# Ar7 – FI19917p1, Drosophila melanogaster

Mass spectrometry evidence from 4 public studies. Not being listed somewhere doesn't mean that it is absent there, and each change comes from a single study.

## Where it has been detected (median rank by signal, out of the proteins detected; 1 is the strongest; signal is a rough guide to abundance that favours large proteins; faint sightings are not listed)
testis	#1400 of 5700 (1 study)
prepupa	#4100 of 6900 (1 study)

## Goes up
P. entomophila infection (16 h) vs uninfected, in dissected guts of adult female Drosophila melanogaster: 1.6x (n=5)

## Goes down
salm knockdown vs wild type, in indirect flight muscles of adult Drosophila melanogaster: 1.7x (n=2)